**Proteome of mitochondria isolated from COX4I1-knockout human MOLM-13 acute myeloid leukemia cells carrying an empty vector [1-350 of 2100]**

COX4I1 is a nuclear-encoded subunit of cytochrome c oxidase (Complex IV), the last enzyme of the respiratory chain, and is needed for the complex to assemble. Human MOLM-13 acute myeloid leukemia cells lacking COX4I1 were transduced with an empty lentiviral vector, the control for rescue experiments with a COX4I1 cDNA. Mitochondria were isolated from these cells with a commercial kit for cultured cells, and their proteins were quantified by tandem mass tag mass spectrometry.

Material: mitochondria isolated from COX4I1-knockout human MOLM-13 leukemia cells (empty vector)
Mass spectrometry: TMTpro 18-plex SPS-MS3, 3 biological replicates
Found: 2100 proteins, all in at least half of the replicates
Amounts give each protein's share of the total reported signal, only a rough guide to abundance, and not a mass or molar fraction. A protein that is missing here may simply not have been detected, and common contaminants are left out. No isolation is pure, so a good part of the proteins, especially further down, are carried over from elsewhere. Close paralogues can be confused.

1. LRPPRC [P42704]: 6900 ppm, annotated in: mitochondrion and nucleus
2. GLUD1 [P00367]: 4700 ppm, annotated in: mitochondrion and endoplasmic reticulum
3. HSPD1 [P10809]: 4600 ppm, annotated in: mitochondrion
4. IMMT [Q16891]: 4600 ppm, annotated in: mitochondrion
5. PRKDC [P78527]: 4400 ppm, annotated in: nucleus and nucleolus
6. HSPA9 [P38646]: 4300 ppm, annotated in: mitochondrion and nucleus
7. MYH9 [P35579]: 4200 ppm, annotated in: cytoplasm and cytoskeleton
8. AHNAK [Q09666]: 4200 ppm, annotated in: nucleus
9. ATP5F1B [P06576]: 3900 ppm, annotated in: mitochondrion
10. NNT [Q13423]: 3900 ppm, annotated in: mitochondrion
11. MSN [P26038]: 3800 ppm, annotated in: cell membrane and cytoplasm
12. FLNA [P21333]: 3800 ppm, annotated in: cytoplasm and cell cortex
13. CLTC [Q00610]: 3800 ppm, annotated in: cytoplasmic vesicle membrane and membrane
14. ATP5F1A [P25705]: 3800 ppm, annotated in: mitochondrion and cell membrane
15. HSP90AA1 [P07900]: 3700 ppm, annotated in: nucleus and cytoplasm
16. TRAP1 [Q12931]: 3500 ppm, annotated in: mitochondrion
17. SHMT2 [P34897]: 3300 ppm, annotated in: mitochondrion and cytoplasm
18. ACTB [P60709]: 3100 ppm, annotated in: cytoplasm and cytoskeleton
19. HSP90B1 [P14625]: 3100 ppm, annotated in: endoplasmic reticulum and sarcoplasmic reticulum lumen
20. TUFM [P49411]: 3100 ppm, annotated in: mitochondrion
21. HSPA8 [P11142]: 3100 ppm, annotated in: cytoplasm and melanosome
22. HADHB [P55084]: 3100 ppm, annotated in: mitochondrion and endoplasmic reticulum
23. TIMM44 [O43615]: 2900 ppm, annotated in: mitochondrion
24. CS [O75390]: 2900 ppm, annotated in: mitochondrion
25. TOMM70 [O94826]: 2900 ppm, annotated in: mitochondrion
26. NDUFS1 [P28331]: 2900 ppm, annotated in: mitochondrion
27. ACTN4 [O43707]: 2700 ppm, annotated in: nucleus and cytoplasm
28. PARP1 [P09874]: 2700 ppm, annotated in: chromosome and nucleus
29. PDIA3 [P30101]: 2600 ppm, annotated in: endoplasmic reticulum and melanosome
30. IARS2 [Q9NSE4]: 2600 ppm, annotated in: mitochondrion
31. SLC25A6 [P12236]: 2500 ppm, annotated in: mitochondrion and membrane
32. HADHA [P40939]: 2400 ppm, annotated in: mitochondrion
33. SND1 [Q7KZF4]: 2400 ppm, annotated in: cytoplasm and nucleus
34. ACADVL [P49748]: 2400 ppm, annotated in: mitochondrion
35. TUBB [P07437]: 2400 ppm, annotated in: cytoplasm and cytoskeleton
36. EEF2 [P13639]: 2300 ppm, annotated in: cytoplasm and nucleus
37. HSPA5 [P11021]: 2300 ppm, annotated in: endoplasmic reticulum and melanosome
38. VDAC1 [P21796]: 2300 ppm, annotated in: mitochondrion and cell membrane
39. ACO2 [Q99798]: 2300 ppm, annotated in: mitochondrion
40. RPS4X [P62701]: 2300 ppm, annotated in: cytoplasm and nucleus
41. SUCLG1 [P53597]: 2300 ppm, annotated in: mitochondrion
42. ALDH1L2 [Q3SY69]: 2200 ppm, annotated in: mitochondrion
43. ACAT1 [P24752]: 2200 ppm, annotated in: mitochondrion
44. GALNT2 [Q10471]: 2200 ppm, annotated in: Golgi and secreted
45. IDH2 [P48735]: 2200 ppm, annotated in: mitochondrion
46. ALDH18A1 [P54886]: 2200 ppm, annotated in: mitochondrion
47. MDH2 [P40926]: 2100 ppm, annotated in: mitochondrion
48. VDAC3 [Q9Y277]: 2100 ppm, annotated in: mitochondrion and membrane
49. RPN1 [P04843]: 2100 ppm, annotated in: endoplasmic reticulum and melanosome
50. PUS1 [Q9Y606]: 2100 ppm, annotated in: mitochondrion and nucleus
51. CCT8 [P50990]: 2100 ppm, annotated in: cytoplasm and cytoskeleton
52. PKM [P14618]: 2100 ppm, annotated in: cytoplasm and nucleus
53. NCL [P19338]: 2000 ppm, annotated in: nucleus and nucleolus
54. SEC63 [Q9UGP8]: 2000 ppm, annotated in: endoplasmic reticulum
55. EPRS1 [P07814]: 2000 ppm, annotated in: cytoplasm and cytosol
56. AFG3L2 [Q9Y4W6]: 2000 ppm, annotated in: mitochondrion
57. FH [P07954]: 2000 ppm, annotated in: mitochondrion and cytoplasm
58. ACADM [P11310]: 2000 ppm, annotated in: mitochondrion
59. PPA2 [Q9H2U2]: 2000 ppm, annotated in: mitochondrion
60. RPL4 [P36578]: 2000 ppm, annotated in: cytoplasm
61. TLN1 [Q9Y490]: 2000 ppm, annotated in: cell projection and ruffle membrane
62. GAPDH [P04406]: 1900 ppm, annotated in: cytoplasm and cytosol
63. HNRNPU [Q00839]: 1900 ppm, annotated in: nucleus and chromosome
64. GNAI2 [P04899]: 1900 ppm, annotated in: cytoplasm and cytoskeleton
65. HNRNPM [P52272]: 1900 ppm, annotated in: nucleus and nucleolus
66. P4HB [P07237]: 1900 ppm, annotated in: endoplasmic reticulum and melanosome
67. CCT5 [P48643]: 1900 ppm, annotated in: cytoplasm and cytoskeleton
68. CALR [P27797]: 1900 ppm, annotated in: endoplasmic reticulum and cytoplasm
69. EEF1A1 [P68104]: 1900 ppm, annotated in: cytoplasm and nucleus
70. SYNCRIP [O60506]: 1800 ppm, annotated in: cytoplasm and microsome
71. TUBA1C [Q9BQE3]: 1800 ppm, annotated in: cytoplasm and cytoskeleton
72. ATP1A1 [P05023]: 1800 ppm, annotated in: cell membrane and basolateral cell membrane
73. PHB1 [P35232]: 1800 ppm, annotated in: mitochondrion and nucleus
74. PFN1 [P07737]: 1800 ppm, annotated in: cytoplasm and cytoskeleton
75. TFAM [Q00059]: 1800 ppm, annotated in: mitochondrion
76. ABCB10 [Q9NRK6]: 1800 ppm, annotated in: mitochondrion
77. DARS1 [P14868]: 1800 ppm, annotated in: cytoplasm and cytosol
78. DHX9 [Q08211]: 1700 ppm, annotated in: nucleus and nucleoplasm
79. AIFM1 [O95831]: 1700 ppm, annotated in: mitochondrion and cytoplasm
80. GOT2 [P00505]: 1700 ppm, annotated in: mitochondrion and cell membrane
81. XRCC5 [P13010]: 1700 ppm, annotated in: nucleus and nucleolus
82. PGK1 [P00558]: 1700 ppm, annotated in: cytoplasm and cytosol
83. ANXA4 [P09525]: 1700 ppm, annotated in: zymogen granule membrane
84. ALDOA [P04075]: 1700 ppm, annotated in: cytoplasm and myofibril
85. SLC25A3 [Q00325]: 1700 ppm, annotated in: mitochondrion
86. H4C1 [P62805]: 1700 ppm, annotated in: nucleus and chromosome
87. CAT [P04040]: 1700 ppm, annotated in: peroxisome
88. ACAD9 [Q9H845]: 1700 ppm, annotated in: mitochondrion
89. PTPRC [P08575]: 1600 ppm, annotated in: cell membrane and membrane raft
90. SDHA [P31040]: 1600 ppm, annotated in: mitochondrion
91. ATP5F1C [P36542]: 1600 ppm, annotated in: mitochondrion
92. PNPT1 [Q8TCS8]: 1600 ppm, annotated in: cytoplasm and mitochondrion
93. CAD [P27708]: 1600 ppm, annotated in: cytoplasm and nucleus
94. RPS9 [P46781]: 1600 ppm, annotated in: cytoplasm and nucleus
95. ATP5PO [P48047]: 1600 ppm, annotated in: mitochondrion
96. GCN1 [Q92616]: 1600 ppm, annotated in: cytoplasm
97. RPL7 [P18124]: 1600 ppm, annotated in: cytoplasm
98. NDUFS3 [O75489]: 1600 ppm, annotated in: mitochondrion
99. UQCRC2 [P22695]: 1600 ppm, annotated in: mitochondrion
100. OPA1 [O60313]: 1600 ppm, annotated in: mitochondrion
101. NDUFS2 [O75306]: 1600 ppm, annotated in: mitochondrion
102. PCK2 [Q16822]: 1600 ppm, annotated in: mitochondrion
103. MTHFD1 [P11586]: 1600 ppm, annotated in: cytoplasm
104. RAB8B [Q92930]: 1600 ppm, annotated in: cell membrane and cytoplasmic vesicle
105. ANXA6 [P08133]: 1600 ppm, annotated in: cytoplasm and melanosome
106. DAP3 [P51398]: 1600 ppm, annotated in: mitochondrion
107. ARPC2 [O15144]: 1600 ppm, annotated in: cytoplasm and cytoskeleton
108. RPL3 [P39023]: 1600 ppm, annotated in: nucleus and nucleolus
109. VWA8 [A3KMH1]: 1500 ppm, annotated in: mitochondrion and peroxisome
110. SUCLG2 [Q96I99]: 1500 ppm, annotated in: mitochondrion
111. TARS1 [P26639]: 1500 ppm, annotated in: cytoplasm
112. ETFB [P38117]: 1500 ppm, annotated in: mitochondrion
113. DDX5 [P17844]: 1500 ppm, annotated in: nucleus and nucleolus
114. LMNB1 [P20700]: 1500 ppm, annotated in: nucleus
115. HSPE1 [P61604]: 1500 ppm, annotated in: mitochondrion
116. HSD17B11 [Q8NBQ5]: 1500 ppm, annotated in: endoplasmic reticulum and lipid droplet
117. CANX [P27824]: 1500 ppm, annotated in: endoplasmic reticulum and mitochondrion
118. RPL7A [P62424]: 1500 ppm, annotated in: cytoplasm
119. XRCC6 [P12956]: 1500 ppm, annotated in: nucleus and chromosome
120. TRMT10C [Q7L0Y3]: 1500 ppm, annotated in: mitochondrion
121. LONP1 [P36776]: 1500 ppm, annotated in: mitochondrion
122. TMED10 [P49755]: 1500 ppm, annotated in: endoplasmic reticulum and Golgi
123. MYO1G [B0I1T2]: 1500 ppm, annotated in: cell membrane and cell projection
124. RAB7A [P51149]: 1500 ppm, annotated in: cytoplasmic vesicle and phagosome membrane
125. DLD [P09622]: 1500 ppm, annotated in: mitochondrion and nucleus
126. VCP [P55072]: 1500 ppm, annotated in: cytoplasm and cytosol
127. PHB2 [Q99623]: 1500 ppm, annotated in: mitochondrion and cytoplasm
128. GRPEL1 [Q9HAV7]: 1400 ppm, annotated in: mitochondrion
129. NOMO2 [Q5JPE7]: 1400 ppm, annotated in: endoplasmic reticulum
130. GSTK1 [Q9Y2Q3]: 1400 ppm, annotated in: peroxisome
131. RPS18 [P62269]: 1400 ppm, annotated in: cytoplasm
132. ACLY [P53396]: 1400 ppm, annotated in: cytoplasm and cytosol
133. VARS1 [P26640]: 1400 ppm
134. NDUFA9 [Q16795]: 1400 ppm, annotated in: mitochondrion
135. HNRNPD [Q14103]: 1400 ppm, annotated in: nucleus and cytoplasm
136. AK2 [P54819]: 1400 ppm, annotated in: mitochondrion
137. OXA1L [Q15070]: 1400 ppm, annotated in: mitochondrion
138. DLAT [P10515]: 1400 ppm, annotated in: mitochondrion
139. ESYT1 [Q9BSJ8]: 1400 ppm, annotated in: endoplasmic reticulum and cell membrane
140. GFM1 [Q96RP9]: 1400 ppm, annotated in: mitochondrion
141. CYB5R3 [P00387]: 1400 ppm, annotated in: endoplasmic reticulum and mitochondrion
142. PLEC [Q15149]: 1400 ppm, annotated in: cytoplasm and cytoskeleton
143. NDUFV1 [P49821]: 1400 ppm, annotated in: mitochondrion
144. SACM1L [Q9NTJ5]: 1400 ppm, annotated in: endoplasmic reticulum and Golgi
145. RHOT1 [Q8IXI2]: 1400 ppm, annotated in: mitochondrion
146. ITGAL [P20701]: 1400 ppm, annotated in: cell membrane
147. RACK1 [P63244]: 1400 ppm, annotated in: cell membrane and cytoplasm
148. UQCRC1 [P31930]: 1400 ppm, annotated in: mitochondrion
149. TNPO1 [Q92973]: 1300 ppm, annotated in: cytoplasm and nucleus
150. CCT4 [P50991]: 1300 ppm, annotated in: cytoplasm and melanosome
151. RPL6 [Q02878]: 1300 ppm, annotated in: cytoplasm and cytosol
152. VDAC2 [P45880]: 1300 ppm, annotated in: mitochondrion and membrane
153. TIMM50 [Q3ZCQ8]: 1300 ppm, annotated in: mitochondrion and nucleus
154. KARS1 [Q15046]: 1300 ppm, annotated in: cytoplasm and cytosol
155. SQOR [Q9Y6N5]: 1300 ppm, annotated in: mitochondrion
156. RPL12 [P30050]: 1300 ppm, annotated in: cytoplasm
157. ATP5PB [P24539]: 1300 ppm, annotated in: mitochondrion
158. TBRG4 [Q969Z0]: 1300 ppm, annotated in: mitochondrion
159. TRIM28 [Q13263]: 1300 ppm, annotated in: nucleus
160. CPT1A [P50416]: 1300 ppm, annotated in: mitochondrion
161. RAB2A [P61019]: 1300 ppm, annotated in: endoplasmic reticulum and melanosome
162. POR [P16435]: 1300 ppm, annotated in: endoplasmic reticulum
163. CCT2 [P78371]: 1300 ppm, annotated in: cytoplasm
164. TOMM40 [O96008]: 1300 ppm, annotated in: mitochondrion
165. EIF4A3 [P38919]: 1300 ppm, annotated in: nucleus and cytoplasm
166. PDHB [P11177]: 1300 ppm, annotated in: mitochondrion
167. MACROH2A1 [O75367]: 1300 ppm, annotated in: nucleus and chromosome
168. POLDIP2 [Q9Y2S7]: 1200 ppm, annotated in: mitochondrion and nucleus
169. NUCB2 [P80303]: 1200 ppm, annotated in: Golgi and membrane
170. RPL13A [P40429]: 1200 ppm, annotated in: cytoplasm
171. MAN2B1 [O00754]: 1200 ppm, annotated in: lysosome
172. ATAD3A [Q9NVI7]: 1200 ppm, annotated in: mitochondrion
173. CCT7 [Q99832]: 1200 ppm, annotated in: cytoplasm
174. DDX21 [Q9NR30]: 1200 ppm, annotated in: nucleus and nucleolus
175. COPB1 [P53618]: 1200 ppm, annotated in: cytoplasm and Golgi
176. PPIA [P62937]: 1200 ppm, annotated in: cytoplasm and secreted
177. ENO1 [P06733]: 1200 ppm, annotated in: cytoplasm and cell membrane
178. EIF4A1 [P60842]: 1200 ppm, annotated in: cytoplasm and perinuclear region
179. HNRNPA2B1 [P22626]: 1200 ppm, annotated in: nucleus and nucleoplasm
180. SARS2 [Q9NP81]: 1200 ppm, annotated in: mitochondrion
181. HSP90AB1 [P08238]: 1200 ppm, annotated in: cytoplasm and melanosome
182. FASN [P49327]: 1200 ppm, annotated in: cytoplasm and melanosome
183. ACSL1 [P33121]: 1200 ppm, annotated in: mitochondrion and peroxisome
184. MRPL11 [Q9Y3B7]: 1200 ppm, annotated in: mitochondrion
185. HNRNPF [P52597]: 1200 ppm, annotated in: nucleus and nucleoplasm
186. TOP2B [Q02880]: 1200 ppm, annotated in: nucleus and nucleolus
187. NIPSNAP3A [Q9UFN0]: 1200 ppm, annotated in: cytoplasm and cytosol
188. HSD17B4 [P51659]: 1200 ppm, annotated in: peroxisome
189. SCP2 [P22307]: 1200 ppm, annotated in: peroxisome and cytoplasm
190. NDUFAF1 [Q9Y375]: 1200 ppm, annotated in: mitochondrion
191. RAN [P62826]: 1200 ppm, annotated in: nucleus and cytoplasm
192. RPS11 [P62280]: 1200 ppm, annotated in: cytoplasm and nucleus
193. NDUFA6 [P56556]: 1200 ppm, annotated in: mitochondrion
194. ETFA [P13804]: 1200 ppm, annotated in: mitochondrion
195. RPS3A [P61247]: 1100 ppm, annotated in: cytoplasm and nucleus
196. BZW2 [Q9Y6E2]: 1100 ppm, annotated in: cytoplasm
197. ERLIN1 [O75477]: 1100 ppm, annotated in: endoplasmic reticulum
198. EIF3A [Q14152]: 1100 ppm, annotated in: cytoplasm
199. ESYT2 [A0FGR8]: 1100 ppm, annotated in: cell membrane and endoplasmic reticulum
200. CCT3 [P49368]: 1100 ppm, annotated in: cytoplasm
201. YARS1 [P54577]: 1100 ppm, annotated in: cytoplasm and nucleus
202. NUP98 [P52948]: 1100 ppm, annotated in: nucleus and nuclear pore complex
203. ATP13A1 [Q9HD20]: 1100 ppm, annotated in: endoplasmic reticulum
204. NDUFA10 [O95299]: 1100 ppm, annotated in: mitochondrion
205. PRPF8 [Q6P2Q9]: 1100 ppm, annotated in: nucleus
206. GNA13 [Q14344]: 1100 ppm, annotated in: cell membrane and melanosome
207. OGDH [Q02218]: 1100 ppm, annotated in: mitochondrion and nucleus
208. LCP1 [P13796]: 1100 ppm, annotated in: cytoplasm and cytoskeleton
209. ERP29 [P30040]: 1100 ppm, annotated in: endoplasmic reticulum and melanosome
210. GARS1 [P41250]: 1100 ppm, annotated in: cytoplasm and cell projection
211. CCDC51 [Q96ER9]: 1100 ppm, annotated in: mitochondrion
212. PTCD3 [Q96EY7]: 1100 ppm, annotated in: mitochondrion
213. GANAB [Q14697]: 1100 ppm, annotated in: endoplasmic reticulum and Golgi
214. PRDX1 [Q06830]: 1100 ppm, annotated in: cytoplasm and melanosome
215. NSF [P46459]: 1100 ppm, annotated in: cytoplasm
216. TMED2 [Q15363]: 1100 ppm, annotated in: cytoplasmic vesicle membrane and cytoplasmic vesicle
217. CCT6A [P40227]: 1100 ppm, annotated in: cytoplasm
218. SLC25A19 [Q9HC21]: 1100 ppm, annotated in: mitochondrion
219. IMPDH2 [P12268]: 1100 ppm, annotated in: cytoplasm and nucleus
220. RPS27A [P62979]: 1100 ppm, annotated in: cytoplasm and nucleus
221. FERMT3 [Q86UX7]: 1100 ppm, annotated in: cell projection and podosome
222. CLIC1 [O00299]: 1100 ppm, annotated in: nucleus and cytoplasm
223. PABPC1 [P11940]: 1100 ppm, annotated in: cytoplasm and stress granule
224. NAA15 [Q9BXJ9]: 1100 ppm, annotated in: cytoplasm and nucleus
225. SLC3A2 [P08195]: 1100 ppm, annotated in: apical cell membrane and cell membrane
226. HADH [Q16836]: 1100 ppm, annotated in: mitochondrion
227. SERPINH1 [P50454]: 1100 ppm, annotated in: endoplasmic reticulum
228. SLC25A5 [P05141]: 1100 ppm, annotated in: mitochondrion and membrane
229. TSFM [P43897]: 1100 ppm, annotated in: mitochondrion
230. RPL14 [P50914]: 1100 ppm, annotated in: cytoplasm
231. DNAJC3 [Q13217]: 1000 ppm, annotated in: endoplasmic reticulum
232. KTN1 [Q86UP2]: 1000 ppm, annotated in: endoplasmic reticulum
233. TARS2 [Q9BW92]: 1000 ppm, annotated in: mitochondrion
234. IDH3B [O43837]: 1000 ppm, annotated in: mitochondrion
235. PRDX3 [P30048]: 1000 ppm, annotated in: mitochondrion and cytoplasm
236. PPP2R1A [P30153]: 1000 ppm, annotated in: cytoplasm and nucleus
237. PRKCD [Q05655]: 1000 ppm, annotated in: cytoplasm and perinuclear region
238. DDOST [P39656]: 1000 ppm, annotated in: endoplasmic reticulum
239. GSN [P06396]: 1000 ppm, annotated in: cytoplasm and cytoskeleton
240. RPN2 [P04844]: 1000 ppm, annotated in: endoplasmic reticulum
241. SSRP1 [Q08945]: 1000 ppm, annotated in: nucleus and nucleolus
242. EZR [P15311]: 1000 ppm, annotated in: apical cell membrane and cell projection
243. TOP1 [P11387]: 1000 ppm, annotated in: nucleus and nucleolus
244. GATM [P50440]: 1000 ppm, annotated in: mitochondrion and cytoplasm
245. ATP5PD [O75947]: 1000 ppm, annotated in: mitochondrion
246. APMAP [Q9HDC9]: 1000 ppm, annotated in: membrane
247. RPS3 [P23396]: 1000 ppm, annotated in: cytoplasm and nucleus
248. ECHS1 [P30084]: 1000 ppm, annotated in: mitochondrion
249. MRPL39 [Q9NYK5]: 1000 ppm, annotated in: mitochondrion
250. PPIF [P30405]: 1000 ppm, annotated in: mitochondrion
251. UQCRFS1 [P47985]: 1000 ppm, annotated in: mitochondrion
252. TM9SF3 [Q9HD45]: 1000 ppm, annotated in: membrane
253. HSDL2 [Q6YN16]: 1000 ppm, annotated in: peroxisome and mitochondrion
254. NPM1 [P06748]: 1000 ppm, annotated in: nucleus and nucleolus
255. FSCN1 [Q16658]: 1000 ppm, annotated in: cytoplasm and cytosol
256. MRPL58 [Q14197]: 1000 ppm, annotated in: mitochondrion
257. SFXN3 [Q9BWM7]: 1000 ppm, annotated in: mitochondrion
258. LETM1 [O95202]: 1000 ppm, annotated in: mitochondrion
259. SDHB [P21912]: 1000 ppm, annotated in: mitochondrion
260. TMEM43 [Q9BTV4]: 1000 ppm, annotated in: endoplasmic reticulum and nucleus
261. TMED9 [Q9BVK6]: 1000 ppm, annotated in: endoplasmic reticulum and Golgi
262. SAMM50 [Q9Y512]: 990 ppm, annotated in: mitochondrion and cytoplasm
263. EEF1G [P26641]: 990 ppm
264. HSPH1 [Q92598]: 980 ppm, annotated in: cytoplasm
265. SPTAN1 [Q13813]: 980 ppm, annotated in: cytoplasm and cytoskeleton
266. NARS1 [O43776]: 970 ppm, annotated in: cytoplasm
267. ITGB2 [P05107]: 970 ppm, annotated in: cell membrane and membrane raft
268. MCM3 [P25205]: 970 ppm, annotated in: nucleus and chromosome
269. DNAJA1 [P31689]: 970 ppm, annotated in: membrane and cytoplasm
270. MATR3 [P43243]: 970 ppm, annotated in: nucleus
271. ILF3 [Q12906]: 970 ppm, annotated in: nucleus and nucleolus
272. DOCK8 [Q8NF50]: 960 ppm, annotated in: cytoplasm and cell membrane
273. PMPCA [Q10713]: 960 ppm, annotated in: mitochondrion
274. RPS2 [P15880]: 950 ppm, annotated in: cytoplasm and nucleus
275. TFRC [P02786]: 950 ppm, annotated in: cell membrane and melanosome
276. PC [P11498]: 950 ppm, annotated in: mitochondrion
277. HIBCH [Q6NVY1]: 950 ppm, annotated in: mitochondrion
278. YWHAZ [P63104]: 940 ppm, annotated in: cytoplasm and melanosome
279. CORO1A [P31146]: 940 ppm, annotated in: cytoplasm and cytoskeleton
280. GALNT1 [Q10472]: 940 ppm, annotated in: Golgi and secreted
281. SAR1A [Q9NR31]: 940 ppm, annotated in: endoplasmic reticulum and Golgi
282. SEC22B [O75396]: 940 ppm, annotated in: endoplasmic reticulum and Golgi
283. DDX39B [Q13838]: 930 ppm, annotated in: nucleus and cytoplasm
284. EEF1B2 [P24534]: 930 ppm
285. GLG1 [Q92896]: 930 ppm, annotated in: Golgi and cytoplasm
286. DNM2 [P50570]: 930 ppm, annotated in: cytoplasm and cytoskeleton
287. CHCHD3 [Q9NX63]: 930 ppm, annotated in: mitochondrion and cytoplasm
288. ANXA2 [P07355]: 930 ppm, annotated in: secreted and extracellular space
289. SNRNP200 [O75643]: 930 ppm, annotated in: nucleus
290. RPL10 [P27635]: 920 ppm, annotated in: cytoplasm
291. RPL19 [P84098]: 920 ppm, annotated in: cytoplasm
292. RPL23 [P62829]: 920 ppm, annotated in: cytoplasm
293. CD44 [P16070]: 920 ppm, annotated in: cell membrane and cell projection
294. DECR1 [Q16698]: 910 ppm, annotated in: mitochondrion
295. RAB11B [Q15907]: 910 ppm, annotated in: recycling endosome membrane and cytoplasmic vesicle
296. PGAM5 [Q96HS1]: 900 ppm, annotated in: mitochondrion
297. ACTR3 [P61158]: 900 ppm, annotated in: cytoplasm and cytoskeleton
298. CISD1 [Q9NZ45]: 900 ppm, annotated in: mitochondrion
299. FKBP8 [Q14318]: 900 ppm, annotated in: mitochondrion
300. EIF5B [O60841]: 900 ppm, annotated in: cytoplasm
301. CAP1 [Q01518]: 900 ppm, annotated in: cell membrane
302. CES1 [P23141]: 890 ppm, annotated in: endoplasmic reticulum and cytoplasm
303. SUPV3L1 [Q8IYB8]: 890 ppm, annotated in: nucleus and mitochondrion
304. XPO1 [O14980]: 890 ppm, annotated in: cytoplasm and nucleus
305. ATL3 [Q6DD88]: 890 ppm, annotated in: endoplasmic reticulum
306. DDX3X [O00571]: 880 ppm, annotated in: cell membrane and nucleus
307. NLN [Q9BYT8]: 880 ppm, annotated in: mitochondrion and cytoplasm
308. RUFY1 [Q96T51]: 870 ppm, annotated in: early endosome membrane
309. GATD3B [A0A0B4J2D5]: 870 ppm
310. COLGALT1 [Q8NBJ5]: 870 ppm, annotated in: endoplasmic reticulum
311. MRPS28 [Q9Y2Q9]: 870 ppm, annotated in: mitochondrion
312. MRPS34 [P82930]: 870 ppm, annotated in: mitochondrion
313. EIF5A [P63241]: 870 ppm, annotated in: cytoplasm and nucleus
314. RPL23A [P62750]: 870 ppm, annotated in: cytoplasm and nucleus
315. ATP5MG [O75964]: 870 ppm, annotated in: mitochondrion
316. HNRNPK [P61978]: 860 ppm, annotated in: cytoplasm and nucleus
317. LARS1 [Q9P2J5]: 860 ppm, annotated in: cytoplasm
318. NUP155 [O75694]: 860 ppm, annotated in: nucleus and nuclear pore complex
319. ATP2A2 [P16615]: 860 ppm, annotated in: endoplasmic reticulum and sarcoplasmic reticulum membrane
320. TMEM70 [Q9BUB7]: 860 ppm, annotated in: mitochondrion
321. ACBD3 [Q9H3P7]: 850 ppm, annotated in: Golgi and mitochondrion
322. SEL1L [Q9UBV2]: 850 ppm, annotated in: endoplasmic reticulum
323. LDHA [P00338]: 850 ppm, annotated in: cytoplasm
324. RPL32 [P62910]: 850 ppm, annotated in: cytoplasm
325. ME2 [P23368]: 850 ppm, annotated in: mitochondrion
326. TCP1 [P17987]: 840 ppm, annotated in: cytoplasm and cytosol
327. ECH1 [Q13011]: 840 ppm, annotated in: mitochondrion and peroxisome
328. RAB21 [Q9UL25]: 840 ppm, annotated in: endoplasmic reticulum and Golgi
329. MFN2 [O95140]: 830 ppm, annotated in: mitochondrion
330. PITRM1 [Q5JRX3]: 830 ppm, annotated in: mitochondrion
331. ATP23 [Q9Y6H3]: 830 ppm
332. UFL1 [O94874]: 830 ppm, annotated in: endoplasmic reticulum and cytoplasm
333. COQ8A [Q8NI60]: 830 ppm, annotated in: mitochondrion
334. ECPAS [Q5VYK3]: 830 ppm, annotated in: endoplasmic reticulum and endosome
335. HNRNPL [P14866]: 830 ppm, annotated in: nucleus and nucleoplasm
336. STIP1 [P31948]: 820 ppm, annotated in: cytoplasm and nucleus
337. ABCE1 [P61221]: 820 ppm, annotated in: cytoplasm and mitochondrion
338. VIM [P08670]: 820 ppm, annotated in: cytoplasm and cytoskeleton
339. RPL21 [P46778]: 820 ppm, annotated in: cytoplasm and cytosol
340. HYOU1 [Q9Y4L1]: 820 ppm, annotated in: endoplasmic reticulum
341. RAE1 [P78406]: 810 ppm, annotated in: cytoplasm and nucleus
342. MTCH2 [Q9Y6C9]: 810 ppm, annotated in: mitochondrion
343. HNRNPC [P07910]: 810 ppm, annotated in: nucleus
344. MPO [P05164]: 810 ppm, annotated in: lysosome
345. KPNB1 [Q14974]: 810 ppm, annotated in: cytoplasm and nucleus
346. NCLN [Q969V3]: 800 ppm, annotated in: endoplasmic reticulum
347. SRP68 [Q9UHB9]: 800 ppm, annotated in: cytoplasm and nucleus
348. ATAD1 [Q8NBU5]: 800 ppm, annotated in: mitochondrion and peroxisome
349. MRPS26 [Q9BYN8]: 800 ppm, annotated in: mitochondrion
350. SLIRP [Q9GZT3]: 800 ppm, annotated in: mitochondrion and nucleus

The top of the list is dominated by mitochondrial matrix and inner-membrane proteins: LRPPRC, glutamate dehydrogenase, the chaperones HSPD1, HSPA9 and TRAP1, ATP synthase subunits, NNT, MIC60 and TCA-cycle enzymes such as citrate synthase, aconitase and MDH2. Abundant cytoskeletal, nuclear and ER proteins (myosin-9, AHNAK, filamin-A, DNA-PKcs, endoplasmin, BiP) also rank high, so this is a crude mitochondrial fraction rather than purified mitochondria. Because these cells lack COX4I1, Complex IV is expected to be poorly assembled. Values are each protein's share of the total measured intensity, not absolute amounts. The three replicates are cultures of a single cell line derived from one patient.